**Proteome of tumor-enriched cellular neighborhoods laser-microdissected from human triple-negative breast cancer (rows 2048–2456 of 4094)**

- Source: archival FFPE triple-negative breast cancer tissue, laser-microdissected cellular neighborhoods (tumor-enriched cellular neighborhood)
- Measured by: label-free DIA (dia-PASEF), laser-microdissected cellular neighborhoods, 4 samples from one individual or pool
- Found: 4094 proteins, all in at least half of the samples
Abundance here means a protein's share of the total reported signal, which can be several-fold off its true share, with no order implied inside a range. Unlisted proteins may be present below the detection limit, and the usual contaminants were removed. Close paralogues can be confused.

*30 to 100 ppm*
- A2ML1
- ABCB8
- ABCC1
- ABHD10
- ABHD11
- ACAD10
- ACAT2
- ACO1
- ACOT13
- ACOT7
- ACSL4
- ACY1
- ADD3
- ADNP
- ADSS1
- AGO2
- ANKHD1
- AP2A2
- AP3S1
- APOH
- APOO
- APP
- APPL1
- AQR
- ARFGAP1
- ARFIP2
- ARHGEF11
- ARL2
- ASCC2
- ASCC3
- ASL
- ASMTL
- ATG4B
- ATL3
- AUH
- AUP1
- AZU1
- BAG2
- BAG6
- BAK1
- BCAM
- BCKDK
- BCL2L13
- BDH2
- BYSL
- C1QB
- C5
- CARD19
- CARHSP1
- CBX5
- CCDC50
- CDCP1
- CDK11B/CDK11A
- CFAP20
- CFI
- CHMP3
- CHMP4A
- CHP1
- CHTOP
- CIRBP
- CKAP5
- CLCC1
- CMTR1
- COA3
- COL15A1
- COPE
- COPS5
- COPS7A
- CPSF1
- CPSF2
- CPT1A
- CRK
- CSNK1A1
- CSTF1
- CSTF2T
- CSTF3
- CUL3
- CUL4A
- CZIB
- D2HGDH
- DAP3
- DAZAP1
- DCAF7
- DCAKD
- DCTN4
- DCUN1D5
- DDRGK1
- DDX24
- DDX47
- DDX54
- DDX56
- DHRS4
- DIP2B
- DNAJB4
- DOCK8
- DPM1
- DRG2
- DTNB
- DUSP3
- EARS2
- EBNA1BP2
- ECM1
- EEA1
- EEF1E1
- EFEMP1
- EHHADH
- EIF2D
- EIF3M
- EIF4E
- ELP2
- EMC10
- EMILIN1
- ENO2
- EPS15L1
- ERBB2
- ERLIN1
- ESRP2
- EVL
- EVPL
- EXOSC5
- EXOSC6
- EXOSC9
- FAM162A
- FAM83H
- FDXR
- FERMT3
- FIP1L1
- FKBP15
- FKBP5
- FNBP1L
- FRMD8
- FTSJ3
- FYTTD1
- GADD45GIP1
- GALE
- GATAD2A
- GGA2
- GIMAP4
- GMPPA
- GNA13
- GNAI1
- GNAO1
- GOLGA5
- GPR89A/GPR89B
- GRHL2
- GRIPAP1
- GRWD1
- GSDMD
- GTF2F2
- GTF3C1
- GTF3C5
- HEATR1
- HEATR3
- HECTD1
- HEXA
- HLTF
- HM13
- HMGN1
- HPDL
- HSPA4L
- HTRA2
- IDE
- IGF2BP2
- IGF2R
- IGHV3-49
- IGLC7
- IGLV1-47
- ILK
- IRF6
- JCHAIN
- JPT1
- KCTD15
- KIF2A
- KLC1
- KLKB1
- KPNA2
- KRI1
- LACTB
- LACTB2
- LAMTOR1
- LARP4B
- LIG3
- LSM14A
- LSS
- MAD2L1
- MAP4K4
- MAPKAPK2
- MARK2
- MATN4
- MAVS
- MELTF
- MEMO1
- MFN2
- MFSD10
- MIA3
- MMUT
- MON2
- MPG
- MRE11
- MRI1
- MRPL1
- MRPL15
- MRPL18
- MRPL39
- MRPL46
- MRPS22
- MRPS25
- MRPS26
- MRPS27
- MRPS28
- MRRF
- MSRB2
- MTIF2
- MTX1
- MUC1
- MVD
- MX2
- MXRA5
- MYG1
- MYORG
- NAA10
- NACC1
- NANS
- NARS2
- NDRG3
- NDUFS5
- NEDD8
- NFKB1
- NIFK
- NLN
- NOC2L
- NOL3
- NOP53
- NRDC
- NRP1
- NUDCD3
- NUP107
- NUP153
- NUP155
- NUP35
- NUP54
- NXF1
- OAS1
- ORM2
- OSGEP
- OTUD6B
- PALS2
- PAPSS2
- PDCD11
- PDLIM2
- PDLIM5
- PEG3
- PELP1
- PIGT
- PIK3R4
- PKN2
- PLCG1
- PLD3
- PLEKHF1
- POLDIP3
- POLR3A
- POM121C/POM121
- PON1
- PON3
- PPIF
- PPIH
- PPOX
- PPP1R8
- PPP3CB
- PPT1
- PRKRA
- PRMT3
- PROS1
- PRPF38B
- PSIP1
- PSMD7
- PTMS
- PUM3
- PURB
- PWP2
- QSOX1
- RAB13
- RAB21
- RAB3GAP2
- RAB5B
- RAB8A
- RAB8B
- RABGGTA
- RABL3
- RANBP3
- RAVER1
- RBM3
- RBM34
- RECQL
- RETREG3
- RFC2
- RFC3
- RHOT2
- RNF20
- ROR2
- RPP30
- RUFY1
- SACM1L
- SCARB1
- SEC16A
- SEC23IP
- SEC24A
- SELENOF
- SELENOS
- SELENOT
- SEPTIN10
- SEPTIN6
- SERPINB7
- SERPINB8
- SERPIND1
- SERPINE2
- SF3B4
- SGTA
- SHMT1
- SHTN1
- SIAE
- SIL1
- SLC16A3
- SLC1A5
- SLC25A20
- SLC35B2
- SLC38A10
- SLC4A1
- SLK
- SLMAP
- SLTM
- SMARCA4
- SMPD4
- SMS
- SNRPF
- SNTB2
- SNX1
- SPRYD4
- SREK1
- SRSF10
- SRSF11
- SRSF4
- SSH3
- STARD10
- STRAP
- STRN
- STS
- STUB1
- STX4
- STX8
- STXBP3
- SULT1A1
- SWAP70
- SYNJ2BP
- TBC1D15
- TBL1XR1
- TBL3
- TECR
- TFAP2A
- TFIP11
- THBS1
- THOC5
- THOC7
- THOP1
- TIAL1
- TIMM13
- TIMM21
- TIMM9
- TJP2
- TKFC
- TM9SF1
- TM9SF3
- TMEM106B
- TMEM30A
- TMEM43
- TMEM70
- TNFSF10
- TNS3
- TOLLIP
- TP53BP1
- TPD52L1
- TPP1
- TRAPPC4
- TRMT5
- TUBB2A
- TUBGCP3
- TXLNG
- UBA7
- UBE2E2
- UBL4A
- UBXN4
- UGGT2
- UHRF2
- UNC119
- URB1
- USP10
- USP15
- UTP18
- VAMP2
- VBP1
- VPS16
- VPS18
- VPS28
- VPS36
- WDR77
- XRCC1
- XRN1
- ZC3H15
- ZNF638